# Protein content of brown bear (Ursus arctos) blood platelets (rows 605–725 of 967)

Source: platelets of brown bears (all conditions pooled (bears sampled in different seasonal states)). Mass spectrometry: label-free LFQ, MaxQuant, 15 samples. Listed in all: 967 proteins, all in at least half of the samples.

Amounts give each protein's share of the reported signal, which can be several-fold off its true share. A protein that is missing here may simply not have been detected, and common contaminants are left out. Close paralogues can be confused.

| Rank | Gene or accession | Protein name | Abundance (ppm) | Seen in |
| --- | --- | --- | --- | --- |
| 605 | CNDP | cytosolic non-specific dipeptidase | 32 | 14/15 |
| 606 | NRA |  | 32 | 13/15 |
| 607 | GUCY1B | guanylate cyclase soluble subunit beta-1 isoform X1 | 31 | 13/15 |
| 608 | A0A3Q7Y7S2 | tropomyosin alpha-1 chain isoform X15 | 31 | 12/15 |
| 609 | ETHE | persulfide dioxygenase ETHE1, mitochondrial isoform X1 | 31 | 14/15 |
| 610 | ATP6V1G | V-type proton ATPase subunit G | 31 | 13/15 |
| 611 | BC | breakpoint cluster region protein | 31 | 13/15 |
| 612 | PKN | serine/threonine-protein kinase N1 isoform X1 | 31 | 14/15 |
| 613 | FIS | Mitochondrial fission 1 protein | 31 | 9/15 |
| 614 | PGM | phosphoglucomutase-2 | 31 | 11/15 |
| 615 | QAR | glutamine--tRNA ligase | 31 | 14/15 |
| 616 | INPP | inositol polyphosphate 1-phosphatase | 31 | 12/15 |
| 617 | EIF2S | eukaryotic translation initiation factor 2 subunit 2 | 30 | 13/15 |
| 618 | A0A3Q7V6X8 | toll-interacting protein | 30 | 15/15 |
| 619 | EMILIN |  | 30 | 11/15 |
| 620 | SHMT | Serine hydroxymethyltransferase | 30 | 14/15 |
| 621 | EIF | eukaryotic translation initiation factor 5 | 30 | 11/15 |
| 622 | USP9 | probable ubiquitin carboxyl-terminal hydrolase FAF-X isoform X2 | 30 | 14/15 |
| 623 | SUSD | sushi domain-containing protein 1 isoform X7 | 30 | 11/15 |
| 624 | GNPDA | Glucosamine-6-phosphate isomerase | 30 | 11/15 |
| 625 | CDC3 | hsp90 co-chaperone Cdc37 | 30 | 12/15 |
| 626 | TSC22D | TSC22 domain family protein 4 | 30 | 14/15 |
| 627 | KLC | Kinesin light chain | 30 | 15/15 |
| 628 | LP | lipoma-preferred partner isoform X2 | 30 | 13/15 |
| 629 | AIFM | apoptosis-inducing factor 1, mitochondrial | 30 | 14/15 |
| 630 | A0A3Q7WBK9 | DENN domain-containing protein 4C isoform X1 | 30 | 14/15 |
| 631 | DYNLRB | Dynein light chain roadblock | 30 | 14/15 |
| 632 | ACAP | arf-GAP with coiled-coil, ANK repeat and PH domain-containing protein 2 isoform X2 | 30 | 12/15 |
| 633 | FABP | fatty acid-binding protein 5 isoform X1 | 29 | 12/15 |
| 634 | CAR | cysteine--tRNA ligase, cytoplasmic isoform X1 | 29 | 14/15 |
| 635 | A0A3Q7XE20 | nuclear migration protein nudC | 29 | 13/15 |
| 636 | HDLB | vigilin | 29 | 14/15 |
| 637 | RAP2 | ras-related protein Rap-2a | 29 | 13/15 |
| 638 | A0A3Q7UFG2 | phosphofurin acidic cluster sorting protein 1 isoform X2 | 29 | 12/15 |
| 639 | CISD | CDGSH iron-sulfur domain-containing protein 2 | 29 | 11/15 |
| 640 | STAM | signal transducing adapter molecule 2 isoform X2 | 29 | 13/15 |
| 641 | LOC11324832 | eukaryotic translation initiation factor 2 subunit 1 | 29 | 12/15 |
| 642 | GNA1 | guanine nucleotide-binding protein subunit alpha-13 | 29 | 12/15 |
| 643 | PGM2L | glucose 1,6-bisphosphate synthase | 28 | 11/15 |
| 644 | TAR | threonine--tRNA ligase, cytoplasmic | 28 | 11/15 |
| 645 | TMX | thioredoxin-related transmembrane protein 1 | 28 | 14/15 |
| 646 | A0A3Q7US84 | protein MEMO1 isoform X1 | 28 | 9/15 |
| 647 | A0A3Q7UC10 | striatin-4 isoform X1 | 28 | 15/15 |
| 648 | PABPC1 | Polyadenylate-binding protein | 28 | 11/15 |
| 649 | ATP8A | Phospholipid-transporting ATPase | 28 | 12/15 |
| 650 | MES | LRP chaperone MESD | 28 | 9/15 |
| 651 | ZMYM | 2,4-dienoyl-CoA reductase, mitochondrial | 28 | 12/15 |
| 652 | A0A3Q7W451 | protein canopy homolog 2 | 27 | 13/15 |
| 653 | A0A3Q7Y0V1 | niban-like protein 1 isoform X1 | 27 | 13/15 |
| 654 | RAD23 | UV excision repair protein RAD23 homolog B isoform X2 | 27 | 12/15 |
| 655 | A0A3Q7W7B3 | syntaxin-binding protein 5 isoform X4 | 27 | 14/15 |
| 656 | AAK | AP2-associated protein kinase 1 isoform X1 | 27 | 13/15 |
| 657 | TF | protein TFG isoform X2 | 27 | 10/15 |
| 658 | SYPL | synaptophysin-like protein 1 | 27 | 11/15 |
| 659 | PHGD | D-3-phosphoglycerate dehydrogenase | 27 | 11/15 |
| 660 | RPS1 | 40S ribosomal protein S12 | 27 | 9/15 |
| 661 | LOC11324441 | monocarboxylate transporter 1 | 27 | 13/15 |
| 662 | A0A3Q7U5Z0 | immunoglobulin lambda-like polypeptide 5 | 27 | 11/15 |
| 663 | STON | stonin-2 isoform X2 | 27 | 13/15 |
| 664 | GGC | gamma-glutamylcyclotransferase isoform X1 | 27 | 14/15 |
| 665 | NRD | nardilysin isoform X2 | 27 | 13/15 |
| 666 | DLGAP | disks large-associated protein 4 isoform X1 | 26 | 14/15 |
| 667 | TT | Transthyretin | 26 | 9/15 |
| 668 | GFPT | glutamine--fructose-6-phosphate aminotransferase [isomerizing] 1 | 26 | 13/15 |
| 669 | LRRFIP | leucine-rich repeat flightless-interacting protein 1 isoform X9 | 26 | 15/15 |
| 670 | SH3BP | SH3 domain-binding protein 1 | 26 | 13/15 |
| 671 | CES | Carboxylic ester hydrolase | 26 | 8/15 |
| 672 | IST | IST1 homolog isoform X3 | 26 | 14/15 |
| 673 | HOOK | protein Hook homolog 3 | 26 | 14/15 |
| 674 | PYCR | Pyrroline-5-carboxylate reductase | 26 | 13/15 |
| 675 | SLC9A | Sodium/hydrogen exchanger | 25 | 13/15 |
| 676 | NDUFS | NADH-ubiquinone oxidoreductase 75 kDa subunit, mitochondrial | 25 | 12/15 |
| 677 | PTBP | polypyrimidine tract-binding protein 1 isoform X3 | 25 | 9/15 |
| 678 | KTN | kinectin isoform X6 | 25 | 11/15 |
| 679 | APMA | adipocyte plasma membrane-associated protein | 25 | 11/15 |
| 680 | ATP6V1C | V-type proton ATPase subunit C | 25 | 10/15 |
| 681 | TRIM4 | E3 ubiquitin-protein ligase TRIM47 | 24 | 15/15 |
| 682 | MAPK | Mitogen-activated protein kinase | 24 | 11/15 |
| 683 | APR | adenine phosphoribosyltransferase | 24 | 12/15 |
| 684 | PPA | inorganic pyrophosphatase 2, mitochondrial isoform X1 | 24 | 14/15 |
| 685 | ATP6V1E | V-type proton ATPase subunit E 1 | 24 | 10/15 |
| 686 | DDOS | Dolichyl-diphosphooligosaccharide--protein glycosyltransferase 48 kDa subunit | 24 | 11/15 |
| 687 | A0A3Q7X6F7 | heme-binding protein 1 isoform X1 | 24 | 14/15 |
| 688 | IDH3 | Isocitrate dehydrogenase | 24 | 12/15 |
| 689 | A0A3Q7VAU4 | dnaJ homolog subfamily C member 3 | 24 | 13/15 |
| 690 | NUCB | nucleobindin-1 isoform X2 | 24 | 14/15 |
| 691 | A0A3Q7WEQ1 | protein CDV3 homolog isoform X3 | 24 | 9/15 |
| 692 | MAP | Microtubule-associated protein | 24 | 15/15 |
| 693 | ARPC5 | Actin-related protein 2/3 complex subunit 5 | 24 | 11/15 |
| 694 | LOC11324684 | fumarate hydratase, mitochondrial | 23 | 13/15 |
| 695 | A0A3Q7VNL2 | copine-2 | 23 | 12/15 |
| 696 | GSTK | Glutathione S-transferase kappa | 23 | 8/15 |
| 697 | CHMP4 | charged multivesicular body protein 4b | 23 | 14/15 |
| 698 | ILVB | acetolactate synthase-like protein isoform X2 | 23 | 12/15 |
| 699 | SLC25A1 | calcium-binding mitochondrial carrier protein Aralar2 isoform X2 | 22 | 12/15 |
| 700 | KAR | Lysine--tRNA ligase | 22 | 10/15 |
| 701 | TIPR | TIP41-like protein | 22 | 13/15 |
| 702 | TNPO | transportin-1 isoform X2 | 22 | 13/15 |
| 703 | A0A3Q7VWL9 | dual adapter for phosphotyrosine and 3-phosphotyrosine and 3-phosphoinositide | 22 | 12/15 |
| 704 | PLXNB | plexin-B3 isoform X2 | 22 | 12/15 |
| 705 | ATP5IF | ATPase inhibitor, mitochondrial | 22 | 8/15 |
| 706 | LOC11325023 | plectin-like | 22 | 15/15 |
| 707 | DGK | Diacylglycerol kinase | 22 | 12/15 |
| 708 | ITPR | inositol 1,4,5-trisphosphate receptor type 2 | 22 | 14/15 |
| 709 | LNP | endoplasmic reticulum junction formation protein lunapark isoform X1 | 22 | 12/15 |
| 710 | STRN | striatin-3 isoform X2 | 22 | 12/15 |
| 711 | NDUFA | cytochrome c oxidase subunit NDUFA4 | 22 | 9/15 |
| 712 | NUM | protein numb homolog isoform X5 | 22 | 13/15 |
| 713 | A0A3Q7Y225 | myocardial zonula adherens protein isoform X2 | 21 | 9/15 |
| 714 | GAS2L | GAS2-like protein 1 isoform X2 | 21 | 11/15 |
| 715 | WBP | WW domain-binding protein 2 | 21 | 11/15 |
| 716 | RAB4 | ras-related protein Rab-4A isoform X1 | 21 | 11/15 |
| 717 | A0A3Q7X8R0 | NSFL1 cofactor p47 isoform X2 | 21 | 14/15 |
| 718 | CACYB | calcyclin-binding protein isoform X1 | 21 | 11/15 |
| 719 | LAR | leucine--tRNA ligase, cytoplasmic isoform X1 | 21 | 14/15 |
| 720 | MAPK1 | Mitogen-activated protein kinase | 21 | 8/15 |
| 721 | A0A3Q7UP41 | docking protein 1 isoform X1 | 21 | 14/15 |
| 722 | MAT | Tyrosine-protein kinase | 20 | 8/15 |
| 723 | AI | Peptidylprolyl isomerase | 20 | 14/15 |
| 724 | LOC11325876 | guanine nucleotide-binding protein G(S) subunit alpha isoforms XLas-like | 20 | 13/15 |
| 725 | SLC4A | Anion exchange protein | 20 | 12/15 |